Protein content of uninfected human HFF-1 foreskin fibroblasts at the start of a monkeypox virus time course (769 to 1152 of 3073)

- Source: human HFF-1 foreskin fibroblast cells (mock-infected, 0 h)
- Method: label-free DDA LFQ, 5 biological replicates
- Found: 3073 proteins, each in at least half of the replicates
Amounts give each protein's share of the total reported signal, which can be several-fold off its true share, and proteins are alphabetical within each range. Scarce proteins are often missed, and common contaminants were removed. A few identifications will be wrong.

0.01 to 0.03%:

| Gene name | Protein id | Name |
| --- | --- | --- |
| ACAT1 | P24752 | Acetyl-CoA acetyltransferase, mitochondrial |
| ACO1 | P21399 | Cytoplasmic aconitate hydratase |
| ACO2 | Q99798 | Aconitate hydratase, mitochondrial |
| ACSL3 | O95573 | Fatty acid CoA ligase Acsl3 |
| ADK | P55263 | Adenosine kinase |
| AKR7A2 | O43488 | Aflatoxin B1 aldehyde reductase member 2 |
| ALDH18A1 | P54886 | Delta-1-pyrroline-5-carboxylate synthase |
| ALDH7A1 | P49419 | Alpha-aminoadipic semialdehyde dehydrogenase |
| ANXA7 | P20073 | Annexin A7 |
| AP2A2 | O94973 | AP-2 complex subunit alpha-2 |
| AP2M1 | Q96CW1 | AP-2 complex subunit mu |
| APRT | P07741 | Adenine phosphoribosyltransferase |
| ARF5 | P84085 | ADP-ribosylation factor 5 |
| ARL6IP5 | O75915 | PRA1 family protein 3 |
| ATOX1 | O00244 | Copper transport protein ATOX1 |
| ATP5PO | P48047 | ATP synthase peripheral stalk subunit OSCP, mitochondrial |
| ATP6V1E1 | P36543 | V-type proton ATPase subunit E 1 |
| ATXN2L | Q8WWM7 | Ataxin-2-like protein |
| BCAP31 | P51572 | B-cell receptor-associated protein 31 |
| BCLAF1 | Q9NYF8 | Bcl-2-associated transcription factor 1 |
| BLVRA | P53004 | Biliverdin reductase A |
| BLVRB | P30043 | Flavin reductase (NADPH) |
| BTF3L4 | Q96K17 | Transcription factor BTF3 homolog 4 |
| BUB3 | O43684 | Mitotic checkpoint protein BUB3 |
| CACYBP | Q9HB71 | Calcyclin-binding protein |
| CAD | P27708 | Multifunctional protein CAD |
| CARHSP1 | Q9Y2V2 | Calcium-regulated heat-stable protein 1 |
| CAT | P04040 | Catalase |
| CBX3 | Q13185 | Chromobox protein homolog 3 |
| CCDC47 | Q96A33 | PAT complex subunit CCDC47 |
| CCN1 | O00622 | CCN family member 1 |
| CCN2 | P29279 | CCN family member 2 |
| CD99 | P14209 | CD99 antigen |
| CHMP4B | Q9H444 | Charged multivesicular body protein 4b |
| CIRBP | Q14011 | Cold-inducible RNA-binding protein |
| CNBP | P62633 | CCHC-type zinc finger nucleic acid binding protein |
| CNPY2 | Q9Y2B0 | Protein canopy homolog 2 |
| COL12A1 | Q99715 | Collagen alpha-1(XII) chain |
| COL18A1 | P39060 | Collagen alpha-1(XVIII) chain |
| COPS2 | P61201 | COP9 signalosome complex subunit 2 |
| COPS4 | Q9BT78 | COP9 signalosome complex subunit 4 |
| COX6C | P09669 | Cytochrome c oxidase subunit 6C |
| CPT1A | P50416 | Carnitine O-palmitoyltransferase 1, liver isoform |
| CRYZ | Q08257 | Quinone oxidoreductase |
| CSNK2A1/CSNK2A3 | P68400 | Casein kinase II subunit alpha |
| CTNNB1 | P35222 | Catenin beta-1 |
| CTPS1 | P17812 | CTP synthase 1 |
| CTSC | P53634 | Dipeptidyl peptidase 1 |
| CYB5A | P00167 | Cytochrome b5 |
| CYB5B | O43169 | Cytochrome b5 type B |
| CYCS | P99999 | Cytochrome c |
| DAB2 | P98082 | Disabled homolog 2 |
| DAZAP1 | Q96EP5 | DAZ-associated protein 1 |
| DBNL | Q9UJU6 | Drebrin-like protein |
| DDB1 | Q16531 | DNA damage-binding protein 1 |
| DDT/DDTL | P30046 | D-dopachrome decarboxylase |
| DDX6 | P26196 | Probable ATP-dependent RNA helicase DDX6 |
| DECR1 | Q16698 | 2,4-dienoyl-CoA reductase [(3E)-enoyl-CoA-producing], mitochondrial |
| DLST | P36957 | Dihydrolipoyllysine-residue succinyltransferase component of 2-oxoglutarate dehydrogenase complex, mitochondrial |
| DNAJC8 | O75937 | DnaJ homolog subfamily C member 8 |
| DNM1L | O00429 | Dynamin-1-like protein |
| DNM2 | P50570 | Dynamin-2 |
| DPP3 | Q9NY33 | Dipeptidyl peptidase 3 |
| DUT | P33316 | Deoxyuridine 5'-triphosphate nucleotidohydrolase, mitochondrial |
| DYNC1I2 | Q13409 | Cytoplasmic dynein 1 intermediate chain 2 |
| DYNC1LI1 | Q9Y6G9 | Cytoplasmic dynein 1 light intermediate chain 1 |
| DYNC1LI2 | O43237 | Cytoplasmic dynein 1 light intermediate chain 2 |
| ECHS1 | P30084 | Enoyl-CoA hydratase, mitochondrial |
| EDF1 | O60869 | Endothelial differentiation-related factor 1 |
| EEF1E1 | O43324 | Eukaryotic translation elongation factor 1 epsilon-1 |
| EGFR | P00533 | Epidermal growth factor receptor |
| EIF1 | P41567 | Eukaryotic translation initiation factor 1 |
| EIF3D | O15371 | Eukaryotic translation initiation factor 3 subunit D |
| EIF3K | Q9UBQ5 | Eukaryotic translation initiation factor 3 subunit K |
| EIF4G2 | P78344 | Eukaryotic translation initiation factor 4 gamma 2 |
| ELAVL1 | Q15717 | ELAV-like protein 1 |
| ELOB | Q15370 | Elongin-B |
| ENAH | Q8N8S7 | Protein enabled homolog |
| ENG | P17813 | Endoglin |
| EPB41L2 | O43491 | Band 4.1-like protein 2 |
| EPHX1 | P07099 | Epoxide hydrolase 1 |
| ERGIC1 | Q969X5 | Endoplasmic reticulum-Golgi intermediate compartment protein 1 |
| ETF1 | P62495 | Eukaryotic peptide chain release factor subunit 1 |
| FARSB | Q9NSD9 | Phenylalanine--tRNA ligase beta subunit |
| FBL | P22087 | rRNA 2'-O-methyltransferase fibrillarin |
| FDPS | P14324 | Farnesyl pyrophosphate synthase |
| FKBP4 | Q02790 | Peptidyl-prolyl cis-trans isomerase FKBP4 |
| FLII | Q13045 | Protein flightless-1 homolog |
| FXR1 | P51114 | RNA-binding protein FXR1 |
| GART | P22102 | Trifunctional purine biosynthetic protein adenosine-3 |
| GCN1 | Q92616 | Stalled ribosome sensor GCN1 |
| GLG1 | Q92896 | Golgi apparatus protein 1 |
| GMPS | P49915 | GMP synthase [glutamine-hydrolyzing] |
| GNB2 | P62879 | Guanine nucleotide-binding protein G(I)/G(S)/G(T) subunit beta-2 |
| GNG12 | Q9UBI6 | Guanine nucleotide-binding protein G(I)/G(S)/G(O) subunit gamma-12 |
| GNS | P15586 | N-acetylglucosamine-6-sulfatase |
| GOPC | Q9HD26 | Golgi-associated PDZ and coiled-coil motif-containing protein |
| GOT1 | P17174 | Aspartate aminotransferase, cytoplasmic |
| GPATCH8 | Q9UKJ3 | G patch domain-containing protein 8 |
| GPC1 | P35052 | Glypican-1 |
| GRN | P28799 | Progranulin |
| GSS | P48637 | Glutathione synthetase |
| GYG1 | P46976 | Glycogenin-1 |
| H1-3 | P16402 | Histone H1.3 |
| HARS1 | P12081 | Histidine--tRNA ligase, cytoplasmic |
| HDGF | P51858 | Hepatoma-derived growth factor |
| HGS | O14964 | Hepatocyte growth factor-regulated tyrosine kinase substrate |
| HNRNPDL | O14979 | Heterogeneous nuclear ribonucleoprotein D-like |
| HNRNPH3 | P31942 | Heterogeneous nuclear ribonucleoprotein H3 |
| HNRNPUL1 | Q9BUJ2 | Heterogeneous nuclear ribonucleoprotein U-like protein 1 |
| HNRNPUL2 | Q1KMD3 | Heterogeneous nuclear ribonucleoprotein U-like protein 2 |
| HP1BP3 | Q5SSJ5 | Heterochromatin protein 1-binding protein 3 |
| HPRT1 | P00492 | Hypoxanthine-guanine phosphoribosyltransferase |
| HSD17B4 | P51659 | Peroxisomal multifunctional enzyme type 2 |
| IGFBP5 | P24593 | Insulin-like growth factor-binding protein 5 |
| ITGA5 | P08648 | Integrin alpha-5 |
| ITGA6 | P23229 | Integrin alpha-6 |
| ITPA | Q9BY32 | Inosine triphosphate pyrophosphatase |
| JPT1 | Q9UK76 | Jupiter microtubule associated homolog 1 |
| KPNA4 | O00629 | Importin subunit alpha-3 |
| KRT18 | P05783 | Keratin, type I cytoskeletal 18 |
| KTN1 | Q86UP2 | Kinectin |
| LOXL2 | Q9Y4K0 | Lysyl oxidase homolog 2 |
| LRPAP1 | P30533 | Alpha-2-macroglobulin receptor-associated protein |
| LRRC47 | Q8N1G4 | Leucine-rich repeat-containing protein 47 |
| LRRFIP1 | Q32MZ4 | Leucine-rich repeat flightless-interacting protein 1 |
| LTA4H | P09960 | Leukotriene A-4 hydrolase |
| LYPLA2 | O95372 | Acyl-protein thioesterase 2 |
| MAGOHB | Q96A72 | Protein mago nashi homolog 2 |
| MANF | P55145 | Mesencephalic astrocyte-derived neurotrophic factor |
| MAP1LC3B/MAP1LC3B2 | Q9GZQ8 | Microtubule-associated protein 1 light chain 3 beta |
| MBNL1 | Q9NR56 | Muscleblind-like protein 1 |
| MESD | Q14696 | LRP chaperone MESD |
| MEX3D | Q86XN8 | RNA-binding protein MEX3D |
| MGLL | Q99685 | Monoglyceride lipase |
| MOGS | Q13724 | Mannosyl-oligosaccharide glucosidase |
| MPRIP | Q6WCQ1 | Myosin phosphatase Rho-interacting protein |
| MYLK | Q15746 | Myosin light chain kinase, smooth muscle |
| MYO1B | O43795 | Unconventional myosin-Ib |
| MYO1D | O94832 | Unconventional myosin-Id |
| NAA10 | P41227 | N-alpha-acetyltransferase 10 |
| NAA50 | Q9GZZ1 | N-alpha-acetyltransferase 50 |
| NARS1 | O43776 | Asparagine--tRNA ligase, cytoplasmic |
| NASP | P49321 | Nuclear autoantigenic sperm protein |
| NDRG1 | Q92597 | Protein NDRG1 |
| NDUFC2/NDUFC2-KCTD14 | O95298 | NADH dehydrogenase [ubiquinone] 1 subunit C2 |
| NDUFS1 | P28331 | NADH-ubiquinone oxidoreductase 75 kDa subunit, mitochondrial |
| NDUFS3 | O75489 | NADH dehydrogenase [ubiquinone] iron-sulfur protein 3, mitochondrial |
| NEXN | Q0ZGT2 | Nexilin |
| NPC1 | O15118 | NPC intracellular cholesterol transporter 1 |
| NPLOC4 | Q8TAT6 | Nuclear protein localization protein 4 homolog |
| NSDHL | Q15738 | Sterol-4-alpha-carboxylate 3-dehydrogenase, decarboxylating |
| OGDH | Q02218 | 2-oxoglutarate dehydrogenase complex component E1 |
| PABPC4 | Q13310 | Polyadenylate-binding protein 4 |
| PAICS | P22234 | Bifunctional phosphoribosylaminoimidazole carboxylase/phosphoribosylaminoimidazole succinocarboxamide synthetase |
| PARP1 | P09874 | Poly [ADP-ribose] polymerase 1 |
| PARVA | Q9NVD7 | Alpha-parvin |
| PDCD5 | O14737 | Programmed cell death protein 5 |
| PELO | Q9BRX2 | Protein pelota homolog |
| PFKP | Q01813 | ATP-dependent 6-phosphofructokinase, platelet type |
| PGLS | O95336 | 6-phosphogluconolactonase |
| PICALM | Q13492 | Phosphatidylinositol-binding clathrin assembly protein |
| PLOD2 | O00469 | Procollagen-lysine,2-oxoglutarate 5-dioxygenase 2 |
| PNP | P00491 | Purine nucleoside phosphorylase |
| POGLUT3 | Q7Z4H8 | Protein O-glucosyltransferase 3 |
| PON2 | Q15165 | Serum paraoxonase/arylesterase 2 |
| POR | P16435 | NADPH--cytochrome P450 reductase |
| PPFIBP1 | Q86W92 | Liprin-beta-1 |
| PPP1CB | P62140 | Serine/threonine-protein phosphatase PP1-beta catalytic subunit |
| PPP2CB | P62714 | Serine/threonine-protein phosphatase 2A catalytic subunit beta isoform |
| PPP5C | P53041 | Serine/threonine-protein phosphatase 5 |
| PRCP | P42785 | Lysosomal Pro-X carboxypeptidase |
| PRKACB | P22694 | cAMP-dependent protein kinase catalytic subunit beta |
| PRKAR1A | P10644 | cAMP-dependent protein kinase type I-alpha regulatory subunit |
| PRPF19 | Q9UMS4 | Pre-mRNA-processing factor 19 |
| PRPS1 | P60891 | Ribose-phosphate pyrophosphokinase 1 |
| PRRC1 | Q96M27 | Protein PRRC1 |
| PSIP1 | O75475 | PC4 and SFRS1-interacting protein |
| PSMB5 | P28074 | Proteasome subunit beta type-5 |
| PSMD1 | Q99460 | 26S proteasome non-ATPase regulatory subunit 1 |
| PSMD14 | O00487 | 26S proteasome non-ATPase regulatory subunit 14 |
| PSMD5 | Q16401 | 26S proteasome non-ATPase regulatory subunit 5 |
| PSMD8 | P48556 | 26S proteasome non-ATPase regulatory subunit 8 |
| PSMD9 | O00233 | 26S proteasome non-ATPase regulatory subunit 9 |
| PSPC1 | Q8WXF1 | Paraspeckle component 1 |
| PTPN11 | Q06124 | Tyrosine-protein phosphatase non-receptor type 11 |
| PXN | P49023 | Paxillin |
| PYGB | P11216 | Glycogen phosphorylase, brain form |
| RAB14 | P61106 | Ras-related protein Rab-14 |
| RAB1B | Q9H0U4 | Ras-related protein Rab-1B |
| RALY | Q9UKM9 | RNA-binding protein Raly |
| RBBP4 | Q09028 | Histone-binding protein RBBP4 |
| RBM14 | Q96PK6 | RNA-binding protein 14 |
| RBM4 | Q9BWF3 | RNA-binding protein 4 |
| RBM8A | Q9Y5S9 | RNA-binding protein 8A |
| RDX | P35241 | Radixin |
| REEP5 | Q00765 | Receptor expression-enhancing protein 5 |
| RER1 | O15258 | Protein RER1 |
| RPL24 | P83731 | Large ribosomal subunit protein eL24 |
| RPL30 | P62888 | Large ribosomal subunit protein eL30 |
| RPL34 | P49207 | Large ribosomal subunit protein eL34 |
| RPL35A | P18077 | Large ribosomal subunit protein eL33 |
| RPL36AL | Q969Q0 | Ribosomal protein eL42-like |
| RPL37A | P61513 | Large ribosomal subunit protein eL43 |
| RPL38 | P63173 | Large ribosomal subunit protein eL38 |
| RPS15 | P62841 | Small ribosomal subunit protein uS19 |
| RRAGB | Q5VZM2 | Ras-related GTP-binding protein B |
| RTN3 | O95197 | Reticulon-3 |
| SBDS | Q9Y3A5 | Ribosome maturation protein SBDS |
| SCFD1 | Q8WVM8 | Sec1 family domain-containing protein 1 |
| SCRN1 | Q12765 | Secernin-1 |
| SDCBP | O00560 | Syntenin-1 |
| SEC24D | O94855 | Protein transport protein Sec24D |
| SEC61B | P60468 | Protein transport protein Sec61 subunit beta |
| SEMA7A | O75326 | Semaphorin-7A |
| SERPINE2 | P07093 | Glia-derived nexin |
| SLC16A3 | O15427 | Monocarboxylate transporter 4 |
| SLC1A5 | Q15758 | Neutral amino acid transporter B(0) |
| SLC25A1 | P53007 | Tricarboxylate transport protein, mitochondrial |
| SLC25A24 | Q6NUK1 | Mitochondrial adenyl nucleotide antiporter SLC25A24 |
| SMC3 | Q9UQE7 | Structural maintenance of chromosomes protein 3 |
| SNRNP200 | O75643 | U5 small nuclear ribonucleoprotein 200 kDa helicase |
| SNRNP70 | P08621 | U1 small nuclear ribonucleoprotein 70 kDa |
| SNRPA | P09012 | U1 small nuclear ribonucleoprotein A |
| SNRPB/SNRPN | P14678 | Small nuclear ribonucleoprotein-associated proteins B and B' |
| SNRPD2 | P62316 | Small nuclear ribonucleoprotein Sm D2 |
| SNX12 | Q9UMY4 | Sorting nexin-12 |
| SNX9 | Q9Y5X1 | Sorting nexin-9 |
| SRP14 | P37108 | Signal recognition particle 14 kDa protein |
| SRP68 | Q9UHB9 | Signal recognition particle subunit SRP68 |
| SSBP1 | Q04837 | Single-stranded DNA-binding protein, mitochondrial |
| SSRP1 | Q08945 | FACT complex subunit SSRP1 |
| SULF1 | Q8IWU6 | Extracellular sulfatase Sulf-1 |
| SUN2 | Q9UH99 | SUN domain-containing protein 2 |
| SURF4 | O15260 | Surfeit locus protein 4 |
| SWAP70 | Q9UH65 | Switch-associated protein 70 |
| TARDBP | Q13148 | TAR DNA-binding protein 43 |
| TARS1 | P26639 | Threonine--tRNA ligase 1, cytoplasmic |
| TES | Q9UGI8 | Testin |
| TFRC | P02786 | Transferrin receptor protein 1 |
| THRAP3 | Q9Y2W1 | Thyroid hormone receptor-associated protein 3 |
| TICAM2/TMED7 | Q86XR7 | TIR domain-containing adapter molecule 2 |
| TMED5 | Q9Y3A6 | Transmembrane emp24 domain-containing protein 5 |
| TMOD3 | Q9NYL9 | Tropomodulin-3 |
| TPBG | Q13641 | Trophoblast glycoprotein |
| TRIOBP | Q9H2D6 | TRIO and F-actin-binding protein |
| TRIP6 | Q15654 | Thyroid receptor-interacting protein 6 |
| TSN | Q15631 | Translin |
| TSPO | P30536 | Translocator protein |
| TWF1 | Q12792 | Twinfilin-1 |
| TXNDC12 | O95881 | Thioredoxin domain-containing protein 12 |
| TXNDC17 | Q9BRA2 | Thioredoxin domain-containing protein 17 |
| UACA | Q9BZF9 | Uveal autoantigen with coiled-coil domains and ankyrin repeats |
| UAP1 | Q16222 | UDP-N-acetylhexosamine pyrophosphorylase |
| UBA6 | A0AVT1 | Ubiquitin-like modifier-activating enzyme 6 |
| UBAP2L | Q14157 | Ubiquitin-associated protein 2-like |
| UBE2I | P63279 | SUMO-conjugating enzyme UBC9 |
| UQCRH | P07919 | Cytochrome b-c1 complex subunit 6, mitochondrial |
| USP14 | P54578 | Ubiquitin carboxyl-terminal hydrolase 14 |
| VAMP3 | Q15836 | Vesicle-associated membrane protein 3 |
| VPS28 | Q9UK41 | Vacuolar protein sorting-associated protein 28 homolog |
| WDR33 | Q9C0J8 | pre-mRNA 3' end processing protein WDR33 |
| XPO1 | O14980 | Exportin-1 |

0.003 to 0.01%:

| Symbol | Protein id | Description |
| --- | --- | --- |
| ABCE1 | P61221 | ATP-binding cassette sub-family E member 1 |
| ABCF1 | Q8NE71 | ATP-binding cassette sub-family F member 1 |
| ACSL4 | O60488 | Long-chain-fatty-acid--CoA ligase 4 |
| ADSS2 | P30520 | Adenylosuccinate synthetase isozyme 2 |
| AIFM1 | O95831 | Apoptosis-inducing factor 1, mitochondrial |
| AIMP1 | Q12904 | Aminoacyl tRNA synthase complex-interacting multifunctional protein 1 |
| AKR1C1 | Q04828 | Aldo-keto reductase family 1 member C1 |
| AP3B1 | O00203 | AP-3 complex subunit beta-1 |
| API5 | Q9BZZ5 | Apoptosis inhibitor 5 |
| APPL2 | Q8NEU8 | DCC-interacting protein 13-beta |
| ARMC9 | Q7Z3E5 | LisH domain-containing protein ARMC9 |
| ARPC5L | Q9BPX5 | Actin-related protein 2/3 complex subunit 5-like protein |
| ATP5F1C | P36542 | ATP synthase F(1) complex subunit gamma, mitochondrial |
| ATP6V1D | Q9Y5K8 | V-type proton ATPase subunit D |
| BAX | Q07812 | Apoptosis regulator BAX |
| BRK1 | Q8WUW1 | Protein BRICK1 |
| CAPG | P40121 | Macrophage-capping protein |
| CLINT1 | Q14677 | Clathrin interactor 1 |
| CLPTM1 | O96005 | Putative lipid scramblase CLPTM1 |
| CNP | P09543 | 2',3'-cyclic-nucleotide 3'-phosphodiesterase |
| COL5A1 | P20908 | Collagen alpha-1(V) chain |
| COPS7A | Q9UBW8 | COP9 signalosome complex subunit 7a |
| CPNE1 | Q99829 | Copine-1 |
| CPNE3 | O75131 | Copine-3 |
| CPPED1 | Q9BRF8 | Serine/threonine-protein phosphatase CPPED1 |
| CRK | P46108 | Adapter molecule crk |
| CSDE1 | O75534 | Cold shock domain-containing protein E1 |
| CTSZ | Q9UBR2 | Cathepsin Z |
| CYFIP1 | Q7L576 | Cytoplasmic FMR1-interacting protein 1 |
| DHX15 | O43143 | ATP-dependent RNA helicase DHX15 |
| DNAJC13 | O75165 | DnaJ homolog subfamily C member 13 |
| DNAJC3 | Q13217 | DnaJ homolog subfamily C member 3 |
| DPP4 | P27487 | Dipeptidyl peptidase 4 |
| DYNLRB1 | Q9NP97 | Dynein light chain roadblock-type 1 |
| EFTUD2 | Q15029 | 116 kDa U5 small nuclear ribonucleoprotein component |
| ETFA | P13804 | Electron transfer flavoprotein subunit alpha, mitochondrial |
| EWSR1 | Q01844 | RNA-binding protein EWS |
| EXOC4 | Q96A65 | Exocyst complex component 4 |
| FAM120A | Q9NZB2 | Constitutive coactivator of PPAR-gamma-like protein 1 |
| FAM3C | Q92520 | Protein FAM3C |
| FAP | Q12884 | Prolyl endopeptidase FAP |
| FKBP2 | P26885 | Peptidyl-prolyl cis-trans isomerase FKBP2 |
| GBP1 | P32455 | Guanylate-binding protein 1 |
| GLB1 | P16278 | Beta-galactosidase |
| GOLGB1 | Q14789 | Golgin subfamily B member 1 |
| GPX8 | Q8TED1 | Probable glutathione peroxidase 8 |
| GSR | P00390 | Glutathione reductase, mitochondrial |
| H1-5 | P16401 | Histone H1.5 |
| HEBP1 | Q9NRV9 | Heme-binding protein 1 |
| HEXA | P06865 | Beta-hexosaminidase subunit alpha |
| HK2 | P52789 | Hexokinase-2 |
| HRAS | P01112 | GTPase HRas |
| HSD17B12 | Q53GQ0 | Very-long-chain 3-oxoacyl-CoA reductase |
| IGF2R | P11717 | Cation-independent mannose-6-phosphate receptor |
| ITGA3 | P26006 | Integrin alpha-3 |
| ITGAV | P06756 | Integrin alpha-V |
| KANK2 | Q63ZY3 | KN motif and ankyrin repeat domain-containing protein 2 |
| LAMB1 | P07942 | Laminin subunit beta-1 |
| LARP1 | Q6PKG0 | La-related protein 1 |
| LARP4 | Q71RC2 | La-related protein 4 |
| LARS1 | Q9P2J5 | Leucine--tRNA ligase, cytoplasmic |
| LSM2 | Q9Y333 | U6 snRNA-associated Sm-like protein LSm2 |
| MAN2B1 | O00754 | Lysosomal alpha-mannosidase |
| MARS1 | P56192 | Methionine--tRNA ligase, cytoplasmic |
| MCM6 | Q14566 | DNA replication licensing factor MCM6 |
| METAP2 | P50579 | Methionine aminopeptidase 2 |
| MMS19 | Q96T76 | MMS19 nucleotide excision repair protein homolog |
| NAA15 | Q9BXJ9 | N-alpha-acetyltransferase 15, NatA auxiliary subunit |
| NDUFA10 | O95299 | NADH dehydrogenase [ubiquinone] 1 alpha subcomplex subunit 10, mitochondrial |
| NDUFA5 | Q16718 | NADH dehydrogenase [ubiquinone] 1 alpha subcomplex subunit 5 |
| NDUFB10 | O96000 | NADH dehydrogenase [ubiquinone] 1 beta subcomplex subunit 10 |
| NSFL1C | Q9UNZ2 | NSFL1 cofactor p47 |
| NUDT5 | Q9UKK9 | ADP-sugar pyrophosphatase |
| NUMA1 | Q14980 | Nuclear mitotic apparatus protein 1 |
| P3H3 | Q8IVL6 | Prolyl 3-hydroxylase 3 |
| PAFAH1B3 | Q15102 | Platelet-activating factor acetylhydrolase IB subunit alpha1 |
| PAPSS1 | O43252 | Bifunctional 3'-phosphoadenosine 5'-phosphosulfate synthase 1 |
| PFDN5 | Q99471 | Prefoldin subunit 5 |
| PFDN6 | O15212 | Prefoldin subunit 6 |
| PGRMC2 | O15173 | Membrane-associated progesterone receptor component 2 |
| PHF6 | Q8IWS0 | PHD finger protein 6 |
| PITPNB | P48739 | Phosphatidylinositol transfer protein beta isoform |
| PPM1G | O15355 | Protein phosphatase 1G |
| PPME1 | Q9Y570 | Protein phosphatase methylesterase 1 |
| PPP3CA | Q08209 | Protein phosphatase 3 catalytic subunit alpha |
| PSME3 | P61289 | Proteasome activator complex subunit 3 |
| PTGS2 | P35354 | Prostaglandin G/H synthase 2 |
| PTP4A2 | Q12974 | Protein tyrosine phosphatase type IVA 2 |
| PXDN | Q92626 | Peroxidasin homolog |
| RAB10 | P61026 | Ras-related protein Rab-10 |
| RAB23 | Q9ULC3 | Ras-related protein Rab-23 |
| RAI14 | Q9P0K7 | Ankycorbin |
| RO60 | P10155 | RNA-binding protein RO60 |
| SAE1 | Q9UBE0 | SUMO-activating enzyme subunit 1 |
| SAFB2 | Q14151 | Scaffold attachment factor B2 |
| SF1 | Q15637 | Splicing factor 1 |
| SF3A1 | Q15459 | Splicing factor 3A subunit 1 |
| SF3B2 | Q13435 | Splicing factor 3B subunit 2 |
| SF3B3 | Q15393 | Splicing factor 3B subunit 3 |
| SFXN1 | Q9H9B4 | Sideroflexin-1 |
| SLC38A2 | Q96QD8 | Sodium-coupled neutral amino acid symporter 2 |
| SNX6 | Q9UNH7 | Sorting nexin-6 |
| SQOR | Q9Y6N5 | Sulfide:quinone oxidoreductase, mitochondrial |
| SRP9 | P49458 | Signal recognition particle 9 kDa protein |
| SRPRA | P08240 | Signal recognition particle receptor subunit alpha |
| TGFBI | Q15582 | Transforming growth factor-beta-induced protein ig-h3 |
| THUMPD1 | Q9NXG2 | THUMP domain-containing protein 1 |
| TJP1 | Q07157 | Tight junction protein 1 |
| TM9SF3 | Q9HD45 | Transmembrane 9 superfamily member 3 |
| TMPO | P42166 | Lamina-associated polypeptide 2, isoform alpha |
| TNS1 | Q9HBL0 | Tensin-1 |
| TOR4A | Q9NXH8 | Torsin-4A |
| TTLL12 | Q14166 | Tubulin--tyrosine ligase-like protein 12 |
| TUBA1C | Q9BQE3 | Tubulin alpha-1C chain |
| U2AF1 | Q01081 | Splicing factor U2AF 35 kDa subunit |
| UBE2D3/UBE2D2 | P61077 | Ubiquitin-conjugating enzyme E2 D3 |
| VBP1 | P61758 | Prefoldin subunit 3 |
| VPS26A | O75436 | Vacuolar protein sorting-associated protein 26A |
| VPS4A | Q9UN37 | Vacuolar protein sorting-associated protein 4A |
| VPS52 | Q8N1B4 | Vacuolar protein sorting-associated protein 52 homolog |
| WNT5A | P41221 | Protein Wnt-5a |